Sus scrofa A0A287BH28 (Ig-like domain-containing protein)

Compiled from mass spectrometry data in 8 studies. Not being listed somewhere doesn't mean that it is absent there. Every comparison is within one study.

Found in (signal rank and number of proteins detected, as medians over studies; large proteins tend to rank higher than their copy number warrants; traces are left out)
breast  rank 160 of 2200 (1 study)
blood serum  rank 97 of 320 (1 study)
cerebrospinal fluid  rank 270 of 740 (1 study)
fermented sausage (Sus scrofa with Lactococcus lactis)  rank 910 of 1900 (1 study)
pancreas  rank 2300 of 6000 (1 study)
lung  rank 2800 of 6100 (1 study)

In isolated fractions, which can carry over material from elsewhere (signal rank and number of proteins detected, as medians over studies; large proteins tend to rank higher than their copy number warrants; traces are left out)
blood plasma, depleted of abundant proteins  rank 200 of 1100 (1 study)
breast, decellularized extracellular matrix  rank 260 of 1300 (1 study)

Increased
skeletal muscle (tibialis cranialis) of 3.5-month-old pigs; Duchenne muscular dystrophy model (DMD exon 52 deletion) vs wild type: 5.4x (n=3)